HDA2, HDA1 complex subunit 2 in Saccharomyces cerevisiae [Q06629]

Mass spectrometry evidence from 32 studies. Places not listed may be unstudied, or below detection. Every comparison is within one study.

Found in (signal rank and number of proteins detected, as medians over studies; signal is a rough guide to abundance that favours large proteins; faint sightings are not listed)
- cultured cells  #2300 of 3700 (27 studies, middle half 1500 to 2500)

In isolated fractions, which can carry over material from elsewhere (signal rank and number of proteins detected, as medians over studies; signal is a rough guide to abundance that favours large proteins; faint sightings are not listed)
- cultured cells, nucleus  #580 of 3400 (1 study)

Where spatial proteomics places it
- nucleus  yeast cells

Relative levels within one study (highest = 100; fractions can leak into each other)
- fractions of cultured cells: whole 100, crude membranes 97, carbonate-washed membranes 62, ER membranes, Rtn1 immunoisolation 38

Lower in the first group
- whole-cell extract of alpha-factor G1-arrested Saccharomyces cerevisiae cells; Zeocin vs untreated, in wild-type cells: 1.6× (n=3)

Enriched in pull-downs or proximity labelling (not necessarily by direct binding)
- anti-HA pull-downs from Saccharomyces cerevisiae cell lysates; HA-PUB1 WT pull-down vs background control pull-down: 5.5× (n=5)

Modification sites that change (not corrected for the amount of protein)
- T195 phosphorylation (Q06629): Saccharomyces cerevisiae wild-type cells grown in synthetic dextrose complete medium; nitrogen starvation vs exponential growth, wild type: 1.7× higher (n=6)